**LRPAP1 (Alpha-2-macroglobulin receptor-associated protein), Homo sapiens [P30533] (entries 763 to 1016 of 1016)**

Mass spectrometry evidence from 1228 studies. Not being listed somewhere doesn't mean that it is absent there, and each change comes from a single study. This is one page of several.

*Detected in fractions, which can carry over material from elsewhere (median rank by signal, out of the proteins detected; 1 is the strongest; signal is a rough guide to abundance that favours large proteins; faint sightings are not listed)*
- vascular smooth muscle cells, extracellular vesicles: no. 850 of 3900 (1 study)
- ARPE-19 cells, late endosomes: no. 700 of 2400 (1 study)
- retina, RIPA buffer extract: no. 1000 of 4600 (1 study)
- A549 cells, early endosomes (Homo sapiens with Influenza A virus): no. 1300 of 7400 (1 study)
- fibroblasts, nucleus: no. 1300 of 6600 (1 study)
- virions (Zaire ebolavirus with Homo sapiens): no. 930 of 3300 (1 study)
- fibroblasts, nucleus (Homo sapiens with Murine respirovirus): no. 1300 of 6600 (1 study)
- K562 cells, lysosomes: no. 990 of 3700 (1 study)
- iPSC-derived astrocytes, extracellular vesicles (Homo sapiens with JC polyomavirus): no. 970 of 3600 (1 study)
- SK-N-BE(2)-C cells, plasma membrane: no. 1100 of 4900 (1 study)
- spinal cord, synaptoneurosomes: no. 1300 of 5500 (1 study)
- neuroblastoma xenograft, plasma membrane: no. 1200 of 4300 (1 study)
- foreskin fibroblasts, cytoplasm: no. 1400 of 5900 (1 study)
- NLF cells, plasma membrane: no. 1200 of 4300 (1 study)
- HCT116 cells, membranes: no. 1100 of 3800 (1 study)
- SH-SY5Y cells, plasma membrane: no. 1200 of 4600 (1 study)
- HEK293 cells, soluble fraction: no. 1200 of 4300 (1 study)
- U2OS cells, mitochondria-enriched membranes: no. 1100 of 3900 (1 study)
- K562 cells, NP-40-soluble fraction: no. 1400 of 5400 (1 study)
- SK-N-AS cells, plasma membrane: no. 1300 of 4400 (1 study)
- HEK293F cells, cytoplasm: no. 1500 of 5700 (1 study)
- A549 cells, late endosomes (Homo sapiens with Influenza A virus): no. 1700 of 7200 (1 study)
- naive pluripotent stem cells, chromatin: no. 1700 of 5600 (1 study)
- IMR-90 cells, soluble fraction: no. 1900 of 7100 (1 study)

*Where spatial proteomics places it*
- endoplasmic reticulum: Flp-In 293 cells, MRC-5 cells, fibroblasts, HFFF2 cells, U2OS cells, HEK293 cells, SGBS adipocytes, THP-1 cells, iNeurons, CFBE41o- cells, A549 cells

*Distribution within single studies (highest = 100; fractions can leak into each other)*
- autonomic ganglia cancer cell lines 100, urinary tract cancer cells 49, central nervous system cancer cell lines 37, skin cancer cell lines 36, down to biliary tract cancer cell lines 16
- HCC1569 cells 100, BT-549 cells 94, MCF7 cells 86, HCC1954 cells 59, down to SK-BR-3 cells 37
- MCF7 cells 100, HCC38 cells 82, CAL-51 cells 70, HCC1419 cells 57, down to HCC1143 cells 44
- BT-549 cells 100, SUM185PE cells 62, HCC2157 cells 57, MDA-MB-231 cells 55, down to MDA-MB-453 cells 36
- SCC61 cells 100, JSQ-3 cells 18, SQ20B cells 4
- hepatic stellate cells 100, hepatocytes 89, Kupffer cells 58, liver sinusoidal endothelial cells 26
- foreskin fibroblasts 100, embryoid bodies 60, induced pluripotent stem cells 55
- ECRF24 cells 100, Caki-1 cells 88, A-498 cells 84, ACHN cells 48, down to Caki-2 cells 44
- U-937 cells 100, MM6 cells 57, Mono-Mac-6 cells 49, SKM-1 cells 33, down to RS4;11 cells 1
- SK-MEL-3 cells 100, SK-MEL-1 cells 81, SH-4 cells 68, G-361 cells 66, down to A375 cells 28
- A3 cells 100, Jurkat cells 93, RPMI-8402 cells 93, CCRF-SB cells 90, down to SUP-B15 cells 36
- TT cells 100, KYSE-270 cells 65, SU.86.86 cells 48, COR-L24 cells 22
- SK-N-AS cells 100, HEK293T cells 61, CAL-33 cells 57, Jurkat cells 34
- RPE1 cells 100, U2OS cells 85, HCT116 cells 67, HEK293T cells 56
- Huh7 cells 100, HuH-6 cells 86, PLC/PRF/5 cells 66, Hep3B cells 58, down to PH5CH hepatocytes 18
- MCF7 cells 100, SK-MEL-2 cells 94, LPS141 cells 76, A431 cells 72, down to K562 cells 15
- SW1990 cells 100, HPAC cells 77, Panc 10.05 cells 66, PANC-1 cells 66, down to AsPC-1 cells 43
- Huh7 cells 100, Huh-6 cells 85, PLC/PRF/5 cells 65, Hep3B cells 58, down to PH5CH cells 18
- NCI-H1437 cells culture medium 100, NCI-H23 cells culture medium 56, NCI-H1975 cells culture medium 31
- GIN31 cells membranes 100, GIN28 cells membranes 54, astrocytes membranes 49, GIN8 cells membranes 48
- pancreatic stellate cells 100, PANC-1 cells 38, PANC-1 and stellate cell co-culture 38
- OVSAHO cells 100, KURAMOCHI cells 97, NIH:OVCAR-3 cells 95, IGROV1 cells 76, down to A2780 cells 43
- NOMO-1 cells 100, K562 cells 41, MOLM-16 cells 28
- BT-549 cells 100, MDA-MB-231 cells 26, MCF10A cells 12
- fractions of HEK293T cells: REEP5-positive ER membrane vesicles 100, microsomes 7, whole 4
- fractions of HEK293T cells: SEC61b-positive ER membrane vesicles 100, microsomes 14, whole 4
- fractions of MDA-MB-231 cells: motile vesicles 100, large extracellular vesicles 83, blebbisomes 52, small extracellular vesicles 6

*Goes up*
- 6 Gy irradiation (48 h) vs untreated, in PBRM1 knockout cells — human 1BR3-hTERT immortalized fibroblasts — 1.4× (n=2)
- PeS-9 (4 µM, 48 h) vs DMSO vehicle — human 22Rv1 prostate cancer cells — 1.9× (n=3)
- EBV infection (7 days) vs uninfected — primary B cells isolated from human peripheral blood and cultured — 1.4× (n=3)
- EBV infection (14 days) vs uninfected — primary B cells isolated from human peripheral blood and cultured — 1.7× (n=3)
- EBV infection (28 days) vs uninfected — primary B cells isolated from human peripheral blood and cultured — 1.7× (n=3)
- ARDS vs healthy control — sorted CD14++CD16- classical blood monocytes of adults — 2.9× (n=4)
- adipogenic differentiation (14 days) vs undifferentiated — human bone marrow-derived mesenchymal stromal cells expanded in culture — 2.2× (n=5)
- BT-549 triple-negative breast cancer cells vs non-tumorigenic MCF-10A cells — human BT-549 breast cancer cells vs human MCF-10A breast epithelial cells — 8.1× (n=9)
- colorectal adenocarcinoma vs matched benign colonic mucosa — colorectal adenocarcinoma tissue of colorectal cancer patients vs colonic mucosa of colorectal cancer patients — 1.5× (n=15)
- STOML2 knockout vs wild type — mitochondria isolated from cultured human cells — 1.5× (n=3)
- STM METTL3 inhibitor vs DMSO — cultured human cells — 1.8× (n=4)
- 90 days of differentiation vs undifferentiated stem cells — human neocortex-derived neuroepithelial stem cell cultures — 2.9× (n=3)
- rosiglitazone vs solvent control — adipocytes differentiated in culture from stromal vascular fraction cells of human subcutaneous adipose tissue — 1.8× (n=7)
- invasive carcinoma vs FOXJ1-negative epithelium — laser-microdissected epithelial cells from human fallopian tube lesions and high-grade serous carcinoma — 1.8× (n=6)
- 5 µM FRB44 vs untreated — patient-derived GNS166 glioma stem cells cultured as adherent neural stem cell cultures — 1.9× (n=4)
- 5 µM FRB56 vs untreated — patient-derived GNS166 glioma stem cells cultured as adherent neural stem cell cultures — 1.8× (n=4)
- CSC-enriched spheroids in serum-free 3D culture vs adherent parental cells in serum-containing medium — human HCT116 colorectal cancer cells — 2.4× (n=3)
- chronic heat stress 39 °C for 4 days vs 37 °C, wild type — human HEK293T cells — 1.7× (n=3)
- MG132 vs DMSO in complete medium — human HEK293T cells — 1.5× (n=4)
- MG132 vs DMSO in cysteine-free medium — human HEK293T cells — 1.6× (n=4)
- 14 days on 2D polystyrene vs day 0 — CD34-positive hematopoietic stem cells from mobilized peripheral blood of healthy donors, expanded in vitro — 2.4× (n=4)
- 14 days on 3D PDMS scaffolds vs day 0 — CD34-positive hematopoietic stem cells from mobilized peripheral blood of healthy donors, expanded in vitro — 2.3× (n=4)
- day 12 of hepatogenic differentiation vs day 0 undifferentiated — human induced pluripotent stem cells undergoing hepatogenic differentiation — 2.1× (n=4)
- day 12 of HC3X differentiation vs day 0 undifferentiated — human induced pluripotent stem cells undergoing hepatogenic differentiation — 2.8× (n=4)
- day 20 of HC3X differentiation vs day 0 undifferentiated — human induced pluripotent stem cells undergoing hepatogenic differentiation — 2.4× (n=4)
- vaccinia virus infection (18 h) vs mock — human HFFF-TERT fibroblasts, cell-surface glycoprotein enrichment — 2× (n=2)
- sodium butyrate (0.5 mM, 5 days) vs undifferentiated — human HL-60 clone 15 cells — 2.4× (n=4)
- sodium butyrate plus IL-5 (5 days) vs undifferentiated — human HL-60 clone 15 cells — 2.8× (n=4)
- miR-940 overexpression vs control pre-miR transfection — human HT-1080 fibrosarcoma cells — 1.9× (n=4)
- RSL3 vs vehicle (DMSO) — human HT-1080 fibrosarcoma cells — 1.4× (n=3)
- ionizing radiation-induced senescence vs proliferating cells — human hTERT RPE-1 retinal pigment epithelial cells — 1.7× (n=4)
- replicative senescent vs proliferative, both ATP-supplemented — NP-40-insoluble fraction of human IMR90 lung fibroblasts — 2× (n=4)
- Inflachromene (5 days) vs untreated — proliferative early-passage human IMR90 lung fibroblasts — 1.7× (n=3)
- serum starvation (0.01% FBS, 1 day) vs complete medium — proliferative early-passage human IMR90 lung fibroblasts — 1.5× (n=3)
- induced hepatocytes vs iPSCs, both control — induced hepatocytes differentiated from human iPSCs in culture vs human induced pluripotent stem cells — 1.6× (n=5)
- day 1 vs day 0 of neuronal differentiation — H9 human embryonic stem cells differentiating into induced neurons by NGN2 induction — 1.4× (n=2)
- day 2 vs day 0 of neuronal differentiation — H9 human embryonic stem cells differentiating into induced neurons by NGN2 induction — 1.4× (n=2)
- ATG12 knockout vs wild type — human H9 embryonic stem cell-derived induced neurons at day 20 of differentiation — 1.5× (n=4)
- penta ER-phagy receptor knockout vs wild type — human H9 embryonic stem cell-derived induced neurons at day 20 of differentiation — 1.4× (n=4)
- JC polyomavirus infection (day 21) vs mock infection — small extracellular vesicles from the supernatant of human iPSC-derived astrocytes — 1.7× (n=4)
- JC polyomavirus infection (day 28) vs mock infection — small extracellular vesicles from the supernatant of human iPSC-derived astrocytes — 1.9× (n=4)
- TNFα and IL-1β stimulation (14 days) vs unstimulated — small extracellular vesicles from the supernatant of human iPSC-derived astrocytes — 2× (n=5)
- day 60 vs day 5 of maturation, wild type — human iPSC-derived cardiomyocytes — 17× (n=3)
- day 60 vs day 5 of maturation, cTnC D65A mutant — human iPSC-derived cardiomyocytes — 7.8× (n=3)
- day 17 of differentiation vs day 0 — human induced pluripotent stem cells differentiated into keratinocytes in culture — 1.8× (n=5)
- day 7 of differentiation vs day 0 iPSCs — human Ff-I01 iPSCs differentiated into hepatocyte-like cells in 2D culture — 1.8× (n=3)
- day 9 of differentiation vs day 0 iPSCs — human Ff-I01 iPSCs differentiated into hepatocyte-like cells in 2D culture — 2.3× (n=3)
- day 11 of differentiation vs day 0 iPSCs — human Ff-I01 iPSCs differentiated into hepatocyte-like cells in 2D culture — 3.1× (n=3)
- day 13 of differentiation vs day 0 iPSCs — human Ff-I01 iPSCs differentiated into hepatocyte-like cells in 2D culture — 5.3× (n=3); this study has 2 more such comparisons
- heat shock (1 h recovery) vs mock shock — NP-40-soluble proteins of human K562 cells — 1.3× (n=3)
- ATP6V1E1 knockdown vs non-targeting control — lysosomes isolated by Lyso-IP from human K562 CRISPRi cells (total lysosomal extract) — 1.4× (n=3)
- TGF-β1 (96 h) vs untreated — culture medium of human kidney PDGFRβ+ mesenchymal cells — 1.5× (n=3)
- hepatocellular carcinoma vs intrahepatic cholangiocarcinoma on normal liver — fresh-frozen tumour tissue from patients with liver or bile duct cancers — 2× (n=6)
- bicalutamide-resistant vs parental — human LNCaP prostate cancer cells grown as 3D organoids in matrix — 1.6× (n=4)
- LNCaP prostate cancer cells vs benign RWPE-1 cells, both in MEM — human LNCaP prostate cancer cells vs human RWPE-1 benign prostate epithelial cells — 1.8× (n=3)
- M1 macrophages vs monocytes — monocyte-derived myeloid cells from healthy human blood donors vs monocytes from healthy human blood donors — 2.1× (n=3)
- M2 macrophages vs monocytes — monocyte-derived myeloid cells from healthy human blood donors vs monocytes from healthy human blood donors — 2.5× (n=3)
- M2a vs M1 polarization, both in 2D culture — human macrophages cultured on type I collagen — 2.6× (n=2)
- stimulation (anti-CD3/CD28, IL-12, IL-18, 18 h) vs IL-2 only — IL-2 expanded human MAIT cells isolated from blood and cultured — 1.6× (n=4)
- long-term estrogen-deprived (LTED) vs parental, both serum-starved and unstimulated — human MCF7 breast cancer cells — 1.8× (n=3)
- tamoxifen-resistant (TAMR) vs parental, both serum-starved and unstimulated — human MCF7 breast cancer cells — 1.6× (n=3)
- long-term estrogen-deprived (LTED) cells in their own estrogen-free medium vs parental cells in normal medium — human MCF7 breast cancer cells — 1.8× (n=3)
- cisplatin-resistant vs cisplatin-sensitive — human MDA-MB-231 triple-negative breast cancer cells — 1.9× (n=3)
- palbociclib (7 days) vs DMSO, in serum-containing medium — human MDA-MB-231 breast cancer cells — 1.3× (n=2)
- palbociclib (7 days) vs DMSO, serum-free medium for the last 24 h — human MDA-MB-231 breast cancer cells — 1.4× (n=3)
- actinomycin D (18 h) vs untreated — human MDA-MB-231 breast cancer cells — 1.8× (n=5)
- MDA-MB-231 triple-negative breast cancer cells vs non-tumorigenic MCF-10A cells — human MDA-MB-231 breast cancer cells vs human MCF-10A breast epithelial cells — 2.1× (n=9)
- CAF-induced MDSC vs immature dendritic cells — monocyte-derived myeloid cells from healthy human blood donors — 1.7× (n=3)
- DOT1L inhibitor plus EZH2 inhibitor vs DMSO — human OCI-Ly18 diffuse large B cell lymphoma cells — 1.5× (n=4)
- pancreatic ductal adenocarcinoma vs normal — formalin-fixed paraffin-embedded pancreas tissue from people — 2.1× (n=9)
- JWJ-01-306 (5 days) vs DMSO — human pancreatic ductal adenocarcinoma cells — 1.5× (n=3)
- day 59 duct-like organoids vs day 13 pancreatic progenitors — pancreatic cells differentiated in vitro from human embryonic stem cell line HUES8 — 1.4× (n=3)
- 5 uM brequinar (24 h) vs DMSO — human PaTu-8988T pancreatic cancer cells — 1.5× (n=3)
- PC3 prostate cancer cells vs benign RWPE-1 cells, both in MEM — human PC3 prostate cancer cells vs human RWPE-1 benign prostate epithelial cells — 2× (n=3)
- signet ring carcinoma cells vs non-cancerous epithelial cells — laser-microdissected cells from formalin-fixed prostate tissue of a patient with signet ring cell carcinoma — 2.3× (n=3)
- day 8 vs day 0 of neuronal induction, 2D culture — human ReNcell neural stem cells differentiated into neurons — 1.6× (n=2)
- day 18 vs day 0 of neuronal induction, 2D culture — human ReNcell neural stem cells differentiated into neurons — 1.4× (n=2)
- day 3 vs day 0 of neuronal induction, 3D culture — human ReNcell neural stem cells differentiated into neurons — 1.4× (n=2)
- day 8 vs day 0 of neuronal induction, 3D culture — human ReNcell neural stem cells differentiated into neurons — 1.6× (n=2)
- day 18 vs day 0 of neuronal induction, 3D culture — human ReNcell neural stem cells differentiated into neurons — 1.5× (n=2)
- vemurafenib-resistant vs vemurafenib-sensitive parental cells — human RKO colon carcinoma cells — 1.5× (n=7)
- FLCN knockout vs FLCN wild-type — human RPTEC/TERT1 renal proximal tubular epithelial cells — quantified only in FLCN knockout (n=3)
- FT671 vs DMSO, undifferentiated — human SH-SY5Y neuroblastoma cells — 1.6× (n=3)
- retinoic acid in 10% FBS for 6 days vs undifferentiated — human SH-SY5Y neuroblastoma cells — 2.2× (n=3)
- retinoic acid then retinoic acid plus TPA in 10% FBS for 6 days vs undifferentiated — human SH-SY5Y neuroblastoma cells — 3× (n=3)
- retinoic acid then retinoic acid plus TPA in 3% FBS for 6 days vs undifferentiated — human SH-SY5Y neuroblastoma cells — 2.1× (n=3)
- differentiation for 10 days vs undifferentiated, wild type — human SH-SY5Y neuroblastoma cells — 1.7× (n=3)
- FB23-2 (8 µM, 24 h) vs DMSO — patient-derived SU-DIPGXIII diffuse midline glioma cells — 2.1× (n=3)
- PMA-differentiated M0 macrophages vs undifferentiated THP-1 monocytes — PMA-differentiated human THP-1 macrophages vs human THP-1 cells — 3.4× (n=3)
- CPSF6 knockdown vs non-silencing control, both at 39 °C — human U-2 OS osteosarcoma cells — 1.6× (n=4)
- TBXT-inhibiting DARPin D4 vs control DARPin E3_5, both with non-targeting sgRNA — human UM-Chor1 chordoma cells expressing Cas9 — 1.6× (n=3)

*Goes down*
- SARS-CoV-2 infection (24 h) vs uninfected — human A549-ACE2 cells — 1.5× (n=2)
- novel reassortant OROV infection vs mock — brain organoids derived from human induced pluripotent stem cells — 1.5× (n=3)
- SARS-CoV-2 infection (24 h) vs mock — human Calu-3 cells — 1.3× (n=3)
- cortical organoids (IDMA medium) vs undifferentiated iPSCs — 10-week cortical organoids differentiated from human induced pluripotent stem cells vs human induced pluripotent stem cells (UCLiOO017-A-1 line) — 1.6× (n=3)
- cortical organoids (BrainPhys medium) vs undifferentiated iPSCs — 10-week cortical organoids differentiated from human induced pluripotent stem cells vs human induced pluripotent stem cells (UCLiOO017-A-1 line) — 3.4× (n=3)
- Torin vs DMSO — cultured human cells (FamC set) — 1.5× (n=4)
- cysteine vs untreated — human cultured cells — 1.8× (n=3)
- 14 days of differentiation (PBS) vs undifferentiated — human neural stem cells differentiated in culture for 14 days vs human neural stem cells in culture — 1.5× (n=3)
- doxycycline-induced EWSR1-FLI1 knockdown vs untreated — human EW-7 Ewing sarcoma cells with doxycycline-inducible EWSR1-FLI1 shRNA — 1.6× (n=3)
- neoplastic parenchyma vs histologically healthy acinar parenchyma — microdissected parenchymal regions of pancreas from pancreatic ductal adenocarcinoma patients — 1.5× (n=9)
- 1 uM niclosamide vs DMSO — human foreskin fibroblasts (HFF) — 2.7× (n=3, technical repeats)
- E326K GCase overexpression vs empty vector — human Flp-In T-REx HEK293 cells inducibly expressing V5-FLAG-tagged GCase or empty vector — 1.5× (n=2)
- MRPS27 knockout vs wild type — human HEK293 cells — 1.8× (n=4)
- MRPS31 knockout vs wild type — human HEK293 cells — 2.7× (n=4)
- YME1L siRNA vs control siRNA, in wild type — mitochondria isolated from human HEK293 cells — 1.6× (n=3)
- BI03058451 (1 µM, 24 h) vs DMSO — human HEK293 cells — 1.4× (n=3)
- cycloheximide (100 µg/ml, 24 h) vs DMSO — human HEK293 cells — 1.4× (n=3)
- CC-885 (1 µM, 24 h) vs DMSO — human HEK293 cells — 1.4× (n=3)
- doxycycline-induced SPG7 E409Q vs uninduced (DMSO) — human HEK cells with inducible His-tagged SPG7 — 1.8× (n=5)
- cysteine-free vs cysteine-containing medium, non-targeting siRNA — human HEK293T cells — 1.6× (n=3)
- cysteine-free vs cysteine-containing medium, LRRC58 siRNA — human HEK293T cells — 1.7× (n=3)
- HNF4A DNA-binding domain deletion vs wild type, at day 9 — hepatic progenitor cells (day 9 of differentiation) derived from human embryonic stem cells — 3.7× (n=4)
- HNF4A DNA-binding domain deletion vs wild type, at day 16 — immature hepatocytes (day 16 of differentiation) derived from human embryonic stem cells — 1.7× (n=4)
- Ngn2-induced neurons (18 days) vs hiPSCs — human hiPSC-derived Ngn2-induced neurons vs human hiPSCs — 2.2× (n=2)
- day 8 vs day 0 of neuronal differentiation — H9 human embryonic stem cells differentiating into induced neurons by NGN2 induction — 1.6× (n=2)
- day 10 vs day 0 of neuronal differentiation — H9 human embryonic stem cells differentiating into induced neurons by NGN2 induction — 1.7× (n=2)
- day 12 vs day 0 of neuronal differentiation — H9 human embryonic stem cells differentiating into induced neurons by NGN2 induction — 1.5× (n=2)
- day 7 of neuronal induction vs undifferentiated iPSCs — human iPSC-derived cells carrying doxycycline-inducible NGN2, cultured feeder-free — 1.7× (n=3)
- day 14 of neuronal induction vs undifferentiated iPSCs — human iPSC-derived cells carrying doxycycline-inducible NGN2, cultured feeder-free — 2.5× (n=3)
- iPSC 201B7 vs parental dermal fibroblasts — human induced pluripotent stem cells 201B7 vs human dermal fibroblasts HDF1388 in culture — 2.2× (n=3)
- IFNγ plus LPS (48 h) vs untreated — macrophages differentiated from human induced pluripotent stem cells — 2.1× (n=3)
- IFNγ plus LPS vs IL-4 (48 h) — macrophages differentiated from human induced pluripotent stem cells — 1.8× (n=3)
- day 3 of neuronal differentiation vs undifferentiated iPSCs — human KOLF2.1J iPSCs differentiated into neurons in culture — 1.8× (n=5)
- day 7 of neuronal differentiation vs undifferentiated iPSCs — human KOLF2.1J iPSCs differentiated into neurons in culture — 2.3× (n=5)
- day 10 of neuronal differentiation vs undifferentiated iPSCs — human KOLF2.1J iPSCs differentiated into neurons in culture — 3.3× (n=5)
- day 14 of neuronal differentiation vs undifferentiated iPSCs — human KOLF2.1J iPSCs differentiated into neurons in culture — 3.6× (n=5); this study has 2 more such comparisons
- basal-out suspension culture vs Matrigel culture, both in differentiation medium for 6 days — human jejunal enteroids derived from adult stem cells — 3.3× (n=4)
- apical-out suspension culture vs Matrigel culture, both in differentiation medium for 6 days — human jejunal enteroids derived from adult stem cells — 2× (n=4)
- chronic BRAF-inhibitor resistant vs parental, both DMSO-treated — human K029A melanoma cells — 1.4× (n=3)
- imatinib-resistant ImR vs parental K562, both drug-free — human K562 chronic myeloid leukemia cells and their imatinib-resistant derivative ImR — 1.4× (n=4)
- chromophobe renal cell carcinoma tumour vs adjacent healthy kidney tissue — adjacent non-tumour kidney tissue from patients with chromophobe renal cell carcinoma — 7.1× (n=10)
- differentiation day 3 (72 h) vs proliferating myoblasts (day -1) — immortalized human KM155C25 skeletal muscle satellite cells — 1.5× (n=3)
- differentiation day 4 (96 h) vs proliferating myoblasts (day -1) — immortalized human KM155C25 skeletal muscle satellite cells — 1.5× (n=3)
- TR-57 (150 nM, 48 h) vs DMSO vehicle — human MDA-MB-231 triple-negative breast cancer cells — 2.4× (n=11)
- CPYPP (10 µM, 24 h) vs untreated — human MDA-MB-435 cells — 1.9× (n=2)
- YKL-06-102 (24 h) vs DMSO — human MM.1S multiple myeloma cells — 1.3× (n=2)
- E14 (1 µM, 18 h) vs DMSO — human MM.1S multiple myeloma cells — 1.7× (n=4)
- M1 polarization (LPS + IFN-gamma) vs M2 polarization (IL-4 + IL-13) — in vitro polarized macrophages derived from blood monocytes of healthy donors — 1.9× (n=3)
- day 10 vs day 1 of differentiation, with IGF1 — primary human myotubes differentiated in culture from skeletal muscle myoblasts in serum-free medium — 1.8× (n=4)
- day 21 neural stem cells vs day 0 iPSCs — 3D neural stem cell spheroids derived from human SBAD2 iPSCs by neural induction vs human SBAD2 induced pluripotent stem cells — 1.6× (n=5)
- radioresistant OE33R vs parental radiosensitive OE33P — human OE33 oesophageal adenocarcinoma cells — 2.4× (n=4)
- 500 nM brequinar (7 days) vs DMSO — human PaTu-8902 pancreatic cancer cells — 2.3× (n=3)
- 5 uM brequinar (7 days) vs DMSO — human PaTu-8902 pancreatic cancer cells — 2.8× (n=3)
- enlarged cells vs contact-inhibited cells, both in palbociclib for 6 days — human RPE1 cells arrested in G1 with palbociclib — 1.6× (n=3)
- 10 µM TBBPA vs DMSO (4 days) — in vitro differentiated human SGBS adipocytes — 2.2× (n=4)
- 10 µM TBBPA vs DMSO (8 days) — in vitro differentiated human SGBS adipocytes — 2.7× (n=4)
- 10 µM TCBPA vs DMSO (8 days) — in vitro differentiated human SGBS adipocytes — 2.1× (n=4)
- differentiated vs undifferentiated, wild type — human SH-SY5Y neuroblastoma cells — 1.7× (n=3)
- periprosthetic joint infection vs non-infectious arthroplasty failure — sonicate fluid from arthroplasty components removed at revision surgery from people — 3.3× (n=24)
- oxaliplatin vs untreated, both with OGT knockdown — human SW620 colorectal cancer cells — 3.7× (n=3)
- SW620 vs SW480 cells — human SW620 colorectal adenocarcinoma cells vs human SW480 colorectal adenocarcinoma cells — 1.9× (n=3)
- DON vs untreated — human U1 promonocytic cells latently infected with HIV-1 — 2.3× (n=3)
- DON plus prostratin vs untreated — human U1 promonocytic cells latently infected with HIV-1 — 2.2× (n=3)
- olaparib vs DMSO, both ARH3 knockout with 90 min H2O2 — chromatin fraction of human U2OS ARH3 knockout cells — 3.8× (n=4)
- prostratin vs untreated — human U937 promonocytic cells — 1.7× (n=3)
- DON vs untreated — human U937 promonocytic cells — 2.1× (n=3)
- DON plus prostratin vs untreated — human U937 promonocytic cells — 2.2× (n=3)

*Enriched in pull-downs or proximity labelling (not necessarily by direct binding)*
- calnexin-HA pull-down vs untagged-cell pull-down, mock-infected — anti-HA pull-downs of ER-enriched post-mitochondrial fractions from human A549 cells — 5.7× (n=6)
- TurboID-TMEM192 vs cytosolic TurboID-NES, both after starvation and replenishment — streptavidin pull-downs of biotinylated proteins from human Flp-In T-REx 293 cells expressing TurboID fusions — quantified only in TMEM192 replenished (n=3)
- anti-TOMM20 antibody vs control IgG — antibody-guided proximity-labeling pull-downs from human HEK293T cells — 5.3× (n=3)
- TMEM192-3xHA vs TMEM192-2xFLAG IP, in TECPR2 mutant cells — lysosome immunoprecipitations from human 293T cells expressing tagged TMEM192 — 3.7× (n=4)
- GPER1-APEX2 proximity labelling vs APEX2-NES control — streptavidin pull-downs of biotinylated proteins from human HEK293T cells transiently expressing APEX2 fusion proteins — 63× (n=3)
- GPER1-APEX2 with estradiol vs APEX2-NES control — streptavidin pull-downs of biotinylated proteins from human HEK293T cells transiently expressing APEX2 fusion proteins — 65× (n=3)
- IFNAR1-TurboID vs Lyn11-GFP-TurboID, both with IFN-α2 for 60 min — streptavidin pull-downs of biotinylated proteins from human MRC-5/hTERT lung fibroblasts expressing TurboID fusions — quantified only in IFNAR1 60 min (n=3)
- HILPDA-TurboID pull-down vs NES-TurboID pull-down — streptavidin pull-downs from human RCC4 clear cell renal carcinoma cells expressing TurboID fusions — quantified only in HILPDA bait (n=2)
- Myc-PKC alpha D463H pull-down vs empty vector pull-down — anti-Myc pull-downs from human U87MG glioblastoma cells transfected with Myc-tagged PKC alpha constructs — quantified only in PKCa D463H (n=3)

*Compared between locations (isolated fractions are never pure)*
- density fraction 4 (endo-lysosomal-enriched EVs) vs fraction 1 (plasma membrane-enriched EVs) — extracellular vesicles isolated by density gradient from postmortem brain tissue of individuals with Alzheimer's disease — 2.1× higher (n=8)
- density fraction 7 (mitochondria-enriched EVs) vs fraction 4 (endo-lysosomal-enriched EVs) — extracellular vesicles isolated by density gradient from postmortem brain tissue of individuals with Alzheimer's disease — 1.6× higher (n=8)
- cancer-associated fibroblasts vs cancer cell lines — Homo sapiens — 3× higher (n=3)
- membrane/organelle fraction vs cytosol, resting cells — Homo sapiens CD4+ T cells — 3.4× higher (n=3)
- nucleus vs cytoplasm in mock-infected cells — Homo sapiens cultured cells — 2.7× lower (n=4)
- cultured fibroblasts vs cultured keratinocytes — Homo sapiens — 5.7× higher (n=5)
- embryonic stem cells vs foreskin fibroblasts — Homo sapiens — 3.1× lower (n=3)
- fibroblasts vs embryonic stem cells — Homo sapiens — 1.9× higher (n=3)
- fibroblasts vs iPSCs — Homo sapiens — 1.7× higher (n=3)
- foreskin fibroblasts vs H9 embryonic stem cells — Homo sapiens — 1.6× higher (n=3)
- nuclear vs cytoplasmic fraction, mock-infected — Homo sapiens foreskin fibroblasts — 4.5× lower (n=3)
- immortalized HCMEC/D3 cells vs primary HBMVEC — Homo sapiens — 2.6× lower (n=3)
- nuclear fraction vs cytoplasmic fraction — Homo sapiens HEK293F cells — 3.3× lower (n=4)
- microsomes vs cell lysate — human HEK293T cells expressing cleavable epitope-tagged REEP5 — 2× higher (n=3)
- microsomes vs cell lysate — human HEK293T cells expressing cleavable epitope-tagged SEC61b — 2.5× higher (n=3)
- HepG2 cells vs PH5CH hepatocytes — Homo sapiens — 2.2× higher (n=3)
- HT-29 cells vs iPSCs — Homo sapiens — 1.4× higher (n=3)
- Huh-7 Lunet hepatoma cells vs HEK293 cells — Homo sapiens — 9.1× higher (n=4)
- HUVECs vs iPSCs — Homo sapiens — 2.5× lower (n=3)
- hiPS cells vs HEK293 cells, both carrying inducible KRAB-dCas9 — Homo sapiens — 2.7× higher (n=3)
- KURAMOCHI vs CAOV3 cells — Homo sapiens — 1.5× higher (n=6)
- liver sinusoidal endothelial cells vs hepatocytes — Homo sapiens — 3.4× lower (n=3)
- MoVes vs small EVs — extracellular vesicles from human MDA-MB-231 breast cancer cells — 16× higher (n=3)
- ductal organoids vs exocrine tissue — Homo sapiens — 2.8× higher (n=2)
- PC3 vs 22RV1 cells, both vehicle controls in full medium — Homo sapiens — 5.3× higher (n=2)
- SCC-25 cells vs HSC-6 cells — Homo sapiens — 1.8× higher (n=3)
- visceral vs subcutaneous adipose tissue — Homo sapiens — 1.9× lower (n=32)

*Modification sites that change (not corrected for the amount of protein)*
- S247 phosphorylation (P30533): DYRK1A(WT)-SFB overexpression vs parental — human RPE-1 retinal pigment epithelial cells — 1.3× higher (n=4)
- S247 phosphorylation (P30533): kinase-dead DYRK1A(K188R)-SFB vs wild-type DYRK1A-SFB overexpression — human RPE-1 retinal pigment epithelial cells — 1.3× higher (n=4)
- S247 phosphorylation (P30533): 2 µM rosiglitazone vs solvent control — differentiated human SGBS adipocytes at day 12 — 1.7× higher (n=4)
- S50 phosphorylation (P30533): PIM3 overexpression vs control — human liver cancer cells — 2.7× higher (n=3)
- S50 phosphorylation (P30533): kinase-dead DYRK1A(K188R)-SFB vs wild-type DYRK1A-SFB overexpression — human RPE-1 retinal pigment epithelial cells — 2.1× higher (n=4)
- S50 phosphorylation (P30533): 2 µM rosiglitazone vs solvent control — differentiated human SGBS adipocytes at day 12 — 5.7× higher (n=4)
- S50 phosphorylation (P30533): differentiated adipocytes (solvent) vs preadipocytes — differentiated human SGBS adipocytes at day 12 vs human SGBS preadipocytes — 3× lower (n=4)
- T248 phosphorylation (P30533): 2 µM rosiglitazone vs solvent control — differentiated human SGBS adipocytes at day 12 — 1.9× higher (n=4)